GALNT2, Polypeptide N-acetylgalactosaminyltransferase 2, Homo sapiens (entries 1 to 270 of 1082)

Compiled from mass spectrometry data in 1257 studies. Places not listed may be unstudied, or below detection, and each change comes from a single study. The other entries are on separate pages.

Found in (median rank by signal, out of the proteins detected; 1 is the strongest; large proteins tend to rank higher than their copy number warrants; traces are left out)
N/TERT-1 keratinocytes | #220 of 6900 (1 study)
NCI-H929 cells | #270 of 8500 (1 study)
fibroblasts (Homo sapiens with Human betaherpesvirus 5) | #250 of 6900 (1 study)
proximal tubular epithelial cells | #310 of 6400 (1 study)
induced hepatocytes | #300 of 5900 (1 study)
granulosa cells | #260 of 4000 (4 studies, 160 to 360)
JJN-3 cells | #380 of 8400 (1 study)
BeWo b30 cells | #280 of 4000 (1 study)
TT cells | #420 of 8100 (1 study)
osteoblasts | #430 of 7100 (1 study)
bone marrow stromal stem cells | #310 of 3700 (1 study)
HBLAK cells | #250 of 2400 (1 study)
valve interstitial cells | #470 of 7600 (1 study)
NP/inner annulus fibrosus | #170 of 990 (1 study)
cervical squamous cell carcinoma cells | #440 of 6300 (1 study)
LPS141 cells | #450 of 6600 (1 study)
inner annulus fibrosus | #170 of 970 (1 study)
MRC-5 cells (Homo sapiens with Simian adenovirus Y25 with Severe acute respiratory syndrome coronavirus 2) | #450 of 5900 (1 study)
LM3 cells | #440 of 5300 (1 study)
kidney tubular epithelial cells | #580 of 9200 (1 study)
NALM-6 cells | #560 of 8100 (1 study)
bile duct | #430 of 4600 (1 study)
TEX cells | #520 of 6800 (1 study)
pericytes | #520 of 6500 (1 study)
WM239A cells | #550 of 7200 (1 study)
nucleus pulposus | #190 of 830 (1 study)
D283 Med cells | #670 of 9600 (1 study)
HFFF2 cells | #560 of 6700 (1 study)
RT-112 cells | #350 of 2600 (2 studies, 270 to 420)
RH36 cells | #450 of 4300 (1 study)
ARPE-19 cells | #560 of 6600 (2 studies, 250 to 870)
HFFF2 cells (Homo sapiens with Human betaherpesvirus 5) | #590 of 6800 (1 study)
OECM-1 cells | #590 of 6700 (1 study)
SU.86.86 cells | #650 of 7900 (1 study)
prostate cancer organoids | #620 of 7100 (1 study)
giant cell tumor of bone cells | #640 of 7000 (1 study)
HSMM-C3 cells | #490 of 4100 (1 study)
Calu-3 cells | #660 of 7400 (2 studies, 520 to 790)
low-grade serous ovarian cancer cells | #450 of 3400 (1 study)
hepatic stellate cells | #630 of 6400 (1 study)
A549-hACE2 cells (Homo sapiens with Severe acute respiratory syndrome coronavirus 2) | #640 of 6700 (1 study)
2-cell embryo | #620 of 6100 (1 study)
placenta barrier model | #670 of 7000 (1 study)
cultured breast cell line | #670 of 6900 (1 study)
AGS cells | #590 of 5300 (3 studies, 580 to 840)
germinal vesicle oocytes | #630 of 6000 (1 study)
mesangial cells | #680 of 6800 (1 study)
A549-hACE2 cells | #690 of 6700 (1 study)
SK-MEL-28 cells | #700 of 7000 (2 studies, 630 to 780)
AC16 cells (Homo sapiens with Severe acute respiratory syndrome coronavirus 2) | #560 of 4400 (1 study)
Mast97 cells | #790 of 8700 (1 study)
MAST109 cells | #800 of 8700 (1 study)
ovarian clear cell carcinoma cells | #670 of 6100 (1 study)
SCaBER cells | #640 of 5400 (1 study)
HFFF-TERT fibroblasts (Homo sapiens with Vaccinia virus) | #720 of 6900 (2 studies, 660 to 790)
SEM cells | #790 of 8100 (1 study)
iPSC-derived cardioids | #600 of 4600 (1 study)
A549 cells (Homo sapiens with Simian adenovirus Y25 with Severe acute respiratory syndrome coronavirus 2) | #700 of 6400 (1 study)
pericytes (Homo sapiens with Human immunodeficiency virus 1 with Severe acute respiratory syndrome coronavirus 2) | #720 of 6500 (1 study)
RD cells | #790 of 7700 (2 studies, 420 to 1200)
HaCaT cells (Homo sapiens with Human alphaherpesvirus 1) | #690 of 5800 (1 study)
HCC827 cells | #610 of 4500 (2 studies, 370 to 860)
articular chondrocytes | #780 of 7200 (1 study)
renal proximal tubular epithelial cells | #800 of 7500 (1 study)
LNCaP AI cells | #750 of 6700 (1 study)
HFFF-TERT fibroblasts (Homo sapiens with Human betaherpesvirus 5) | #770 of 7000 (2 studies, 520 to 1000)
pericytes (Homo sapiens with Severe acute respiratory syndrome coronavirus 2) | #740 of 6500 (1 study)
H4 cells | #670 of 5100 (1 study)
metastatic pancreatic ductal adenocarcinoma tumor | #780 of 7000 (1 study)
HPNE cells | #660 of 4900 (1 study)
renal proximal tubular epithelial cells (Homo sapiens with BK polyomavirus) | #820 of 7500 (1 study)
Calu-3 cells (Homo sapiens with Severe acute respiratory syndrome coronavirus 2) | #820 of 7400 (4 studies, 690 to 1100)
outer annulus fibrosus | #370 of 1500 (1 study)
LX-2 cells | #820 of 7300 (2 studies, 680 to 970)
prostate cancer cells | #880 of 8400 (2 studies, 360 to 1400)
mesenchymal stem cells | #670 of 4800 (4 studies, 580 to 1600)
hematopoietic stem cells | #570 of 3500 (1 study)
T-ALL cells | #840 of 7500 (1 study)
RC-K8 cells | #860 of 7800 (1 study)
hTERT RPE-1 cells | #820 of 7100 (3 studies, 710 to 1400)
JHOC-5 cells | #820 of 6900 (2 studies, 790 to 850)
MRC-5 cells | #600 of 3600 (2 studies, 480 to 720)
GP2d cells | #780 of 6200 (1 study)
imBMEP-A cells | #600 of 3500 (1 study)
SF188 cells | #540 of 2800 (1 study)
KYSE-270 cells | #930 of 8300 (1 study)
iPSC-derived astrocytes | #850 of 6800 (4 studies, 430 to 910)
myospheres | #510 of 2500 (1 study)
A549 cells (Homo sapiens with Human adenovirus C serotype 5) | #770 of 5600 (1 study)
astrocytes (Homo sapiens with Human immunodeficiency virus 1 with Severe acute respiratory syndrome coronavirus 2) | #770 of 5600 (1 study)
BPH1 cells | #410 of 1600 (1 study)
SeAx cells | #610 of 3500 (1 study)
BT-549 cells | #800 of 5900 (4 studies, 440 to 1300)
liver spheroids | #630 of 3700 (2 studies, 500 to 760)
GAMG cells | #880 of 7000 (2 studies, 530 to 1200)
HFFF-TERT fibroblasts | #880 of 6900 (2 studies, 860 to 900)
C-28/I2 cells | #660 of 3800 (1 study)
TIG-3 cells | #870 of 6700 (1 study)
Huh7 cells (Homo sapiens with SARS coronavirus) | #860 of 6500 (1 study)
ERα-CALUX cells | #740 of 4700 (1 study)
astrocytes (Homo sapiens with Severe acute respiratory syndrome coronavirus 2) | #820 of 5600 (1 study)
SW1990 cells | #920 of 7000 (1 study)
Tig120 fibroblasts | #650 of 3500 (1 study)
MD55A3 cells | #970 of 7700 (1 study)
RPE1 cells | #750 of 4600 (3 studies, 720 to 2000)
cholangiocytes | #960 of 7500 (1 study)
KCNR cells | #1000 of 8700 (1 study)
DKFZ-BT66 cells | #840 of 5700 (1 study)
UPMM2 cells | #610 of 3000 (1 study)
iPSC-derived endothelial cells | #920 of 6700 (1 study)
tumor pericytes | #850 of 5600 (1 study)
RD cells (Homo sapiens with Enterovirus A71) | #580 of 2600 (1 study)
glioblastoma primary cells | #640 of 3200 (1 study)
A673 cells | #890 of 5900 (2 studies, 870 to 910)
MCF7 and T47D cells | #1000 of 7400 (1 study)
aqueous humor | #360 of 940 (4 studies, 230 to 580)
iPSC-derived astrocytes (Homo sapiens with JC polyomavirus) | #1000 of 7600 (1 study)
trophectoderm stem cells | #640 of 3000 (1 study)
UPMM3 cells | #670 of 3200 (1 study)
fibroblasts | #890 of 5700 (6 studies, 380 to 1600)
sweat | #360 of 940 (1 study)
stem cell-derived cerebral organoids | #880 of 5600 (1 study)
OV231 cells | #1000 of 7200 (1 study)
SUM159PT cells | #890 of 5600 (5 studies, 440 to 1200)
VM-Cub-1 cells | #580 of 2400 (1 study)
MOLT-4 cells | #900 of 5600 (2 studies, 870 to 920)
HLE-B3 cells | #820 of 4600 (1 study)
Flp-In T-REx 293 cells | #1100 of 8300 (1 study)
fibroblasts (Homo sapiens with Murine respirovirus) | #1000 of 7300 (1 study)
LS1034 cells | #1100 of 7900 (1 study)
luminal progenitor cells | #940 of 5800 (1 study)
NCI-H838 cells | #690 of 3100 (1 study)
cancer-associated fibroblasts | #1000 of 6700 (2 studies, 520 to 1500)
bone marrow mesenchymal stem cells | #780 of 4000 (3 studies, 650 to 840)
3D bone model | #710 of 3300 (1 study)
osteosarcoma cells | #1000 of 7100 (1 study)
acute myeloid leukemia cells | #810 of 4300 (1 study)
OKF6/TERT1 cells | #800 of 4100 (1 study)
Panc-1 cells | #930 of 5600 (8 studies, middle half 710 to 1000)
LN-229 cells | #550 of 2000 (2 studies, 470 to 630)
Huh7 cells (Homo sapiens with MERS coronavirus) | #1000 of 6900 (1 study)
SKM-1 cells | #970 of 6000 (1 study)
GSC456 glioblastoma stem cells | #1100 of 7000 (1 study)
foreskin fibroblasts | #900 of 5100 (2 studies, 720 to 1100)
blood outgrowth endothelial cells | #1200 of 8300 (1 study)
A375 cells | #980 of 5900 (14 studies, middle half 720 to 1100)
A2780 cells | #1100 of 7300 (3 studies, 810 to 1300)
metastatic tumor | #590 of 2100 (1 study)
SNU-423 cells | #1100 of 6600 (1 study)
bone marrow plasma cells | #910 of 4900 (2 studies, 530 to 1300)
NCI-H1568 cells | #1100 of 7200 (1 study)
A549 cells | #1000 of 6300 (28 studies, middle half 790 to 1500)
iPSC-derived neuronal cells | #1200 of 7600 (1 study)
QH cells | #790 of 3500 (1 study)
HK-2 cells (Homo sapiens with Severe acute respiratory syndrome coronavirus 2) | #880 of 4300 (1 study)
cultured adipocytes | #1000 of 6000 (1 study)
HCCLM3 cells | #1000 of 5800 (1 study)
differentiated neural progenitor cells | #1000 of 5900 (1 study)
dermal microvascular endothelial cells | #1100 of 6700 (2 studies, 1000 to 1200)
HFFF-TERT fibroblasts (Homo sapiens with human cytomegalovirus) | #1000 of 5800 (1 study)
SCC-25 cells | #770 of 3300 (1 study)
gingival epithelial cells | #460 of 1100 (1 study)
Huh7 cells | #1100 of 7000 (12 studies, middle half 1000 to 1300)
A549 cells (Homo sapiens with Influenza B virus) | #1000 of 5300 (1 study)
A-498 cells | #1000 of 5300 (2 studies, 900 to 1100)
AC16 cells | #1100 of 6500 (2 studies, 1100 to 1200)
cerebrospinal fluid | #420 of 910 (18 studies, middle half 370 to 490)
451Lu cells | #880 of 4000 (1 study)
BJ fibroblasts | #700 of 2500 (1 study)
KMS-34 cells | #950 of 4700 (1 study)
SGBS preadipocytes | #710 of 2600 (1 study)
BEAS-2B cells | #1000 of 5100 (2 studies, 590 to 1400)
urothelial tumor cells | #860 of 3700 (1 study)
SK-N-SH cells (Homo sapiens with Severe acute respiratory syndrome coronavirus 2) | #960 of 4600 (1 study)
OVCAR-3 cells | #1300 of 8700 (2 studies, 1200 to 1400)
aortic smooth muscle cells | #1000 of 5300 (1 study)
neuroepithelial stem cells | #810 of 3200 (1 study)
Hs 578T cells | #1100 of 5600 (2 studies, 820 to 1300)
RS4;11 cells | #1100 of 5800 (1 study)
MelJuSo cells | #1000 of 5000 (2 studies, 950 to 1100)
epithelial cells | #770 of 2900 (1 study)
urothelial cells | #1200 of 7500 (1 study)
SW1710 cells | #730 of 2500 (1 study)
ALL-SIL cells | #840 of 3300 (1 study)
THP-1 macrophages (Homo sapiens with Vaccinia virus) | #1200 of 7200 (1 study)
Huh7 cells (Homo sapiens with Severe acute respiratory syndrome coronavirus 2) | #1100 of 5900 (2 studies, 940 to 1300)
CuFi-5 cells | #890 of 3700 (1 study)
HGEK-16 gingival keratinocytes (Homo sapiens with Aggregatibacter aphrophilus with Aggregatibacter actinomycetemcomitans) | #850 of 3300 (1 study)
gastric cancer cell lines | #1300 of 7500 (1 study)
exocrine pancreas parenchyma | #1100 of 5900 (1 study)
urothelial tumoroids | #920 of 3800 (1 study)
HUVEC-CS cells | #1100 of 5900 (1 study)
KG-1 cells | #1200 of 6000 (1 study)
meibomian gland carcinoma cells | #920 of 3800 (1 study)
bone marrow mesenchymal stromal cells | #1000 of 4800 (2 studies, 800 to 1300)
PC-3 cells | #1100 of 5800 (10 studies, middle half 910 to 1400)
pancreatic tumor | #1400 of 8200 (2 studies, 900 to 1800)
enteroids | #1200 of 6300 (1 study)
pleura | #1100 of 5500 (1 study)
Jurkat cells | #1100 of 5600 (19 studies, middle half 880 to 1700)
NCI-H1650 cells | #880 of 3300 (1 study)
trophoblast stem cells | #1100 of 5200 (2 studies, 740 to 1500)
U2OS cells | #1100 of 4800 (20 studies, middle half 650 to 1400)
myoblasts (Homo sapiens with Zika virus) | #880 of 3300 (1 study)
HGEK-16 gingival keratinocytes (Homo sapiens with Aggregatibacter actinomycetemcomitans) | #880 of 3300 (1 study)
coronary artery smooth muscle cells | #920 of 3600 (2 studies, 770 to 1100)
WI-38 cells | #780 of 2500 (1 study)
U-87 MG cells | #1100 of 5200 (4 studies, 560 to 1900)
BT-20 cells | #1200 of 6000 (2 studies, 690 to 1700)
SNU-387 cells | #1200 of 6300 (2 studies, 1100 to 1300)
urothelial cells (Homo sapiens with BK polyomavirus) | #1300 of 7500 (1 study)
1BR3-hTERT cells | #1300 of 7400 (1 study)
QBI-293 cells | #1300 of 7000 (1 study)
NCH82 cells | #790 of 2600 (1 study)
limbal epithelial stem cells | #1000 of 4100 (1 study)
blastocyst | #1200 of 5800 (1 study)
NB1 cells | #1400 of 8300 (2 studies, 1200 to 1600)
SET-2 cells | #1200 of 5900 (1 study)
liver endothelial cells | #1400 of 8400 (1 study)
synovial membrane | #1300 of 7000 (1 study)
bone marrow mesenchymal progenitor cells | #930 of 3500 (1 study)
KM12L4a cells | #1200 of 5600 (1 study)
HFF-1 cells (Homo sapiens with Human betaherpesvirus 5) | #1100 of 5100 (1 study)
liver sinusoidal endothelial cells | #1300 of 6800 (1 study)
bladder cancer cell lines | #1100 of 4900 (1 study)
MFM223 and MDA-MB-231 cells | #1300 of 6900 (1 study)
pancreatic duct-like organoids | #1100 of 5200 (2 studies, 1000 to 1300)
cardiac fibroblasts | #900 of 3200 (2 studies, 720 to 1100)
NIH:OVCAR-3 cells | #1100 of 4900 (1 study)
MDA-MB-415 cells | #1000 of 4000 (1 study)
CFPAC-1 cells | #750 of 2200 (2 studies, 740 to 760)
amniotic fluid cells | #670 of 1800 (3 studies, 610 to 790)
HaCaT cells | #1200 of 5800 (5 studies, 730 to 1500)
hTERT-BJ-5ta fibroblasts | #770 of 2300 (1 study)
HPB-ALL cells | #920 of 3200 (1 study)
cultured cancer cells | #1500 of 8300 (1 study)
1321N1 cells | #1700 of 11000 (1 study)
EA.hy926 cells | #1400 of 7900 (2 studies, 970 to 1900)
pancreatic stroma | #1200 of 5300 (1 study)
brain endothelial cells | #1500 of 8500 (1 study)
NT2 cells | #1300 of 6100 (2 studies, 1000 to 1500)
OCI-AML5 cells | #1300 of 5900 (1 study)
SaOS-2 cells | #1400 of 7000 (1 study)
Huh-7 Lunet cells | #850 of 2700 (1 study)
OMM2.3 cells | #940 of 3300 (1 study)
NCI-H2030 cells | #1200 of 5600 (2 studies, 1200 to 1300)
CCRF-CEM cells | #1000 of 3600 (1 study)
breast cell lines | #800 of 2300 (1 study)
podocytes | #890 of 2900 (1 study)
temporal artery | #1100 of 4200 (1 study)
HCC38 cells | #520 of 960 (1 study)
tumor | #1300 of 6200 (1 study)
MDA-MB-435 cells | #750 of 2000 (1 study)
adipose-derived stem cells | #920 of 3100 (1 study)
iPSC-derived neural cells | #1500 of 8300 (1 study)
HUVEC | #1300 of 6000 (7 studies, 560 to 1900)
HepG2 cells | #1300 of 5800 (21 studies, middle half 1100 to 1500)
NCI-H660 cells | #1600 of 9500 (1 study)
myotubes | #850 of 2500 (3 studies, 810 to 1900)
adipocytes | #940 of 3000 (1 study)
embryoid bodies | #1400 of 7200 (1 study)
SNU-C5 cells (Homo sapiens with Escherichia coli) | #1600 of 9100 (1 study)
MDA-MB-231-LM2 cells | #1300 of 5600 (1 study)
A549 cells (Homo sapiens with Influenza A virus) | #1400 of 7100 (4 studies, 1300 to 1500)
kidney endothelial cells | #1600 of 8500 (1 study)
primary hepatocytes | #1200 of 4900 (3 studies, 1100 to 1700)
SiHa cells (Homo sapiens with Human papillomavirus type 16) | #1100 of 3900 (1 study)
PEO1 cells | #1400 of 6300 (1 study)
neural stem cells | #1600 of 8400 (2 studies, 1400 to 1800)
HGEK-16 gingival keratinocytes (Homo sapiens with Aggregatibacter aphrophilus) | #1000 of 3300 (1 study)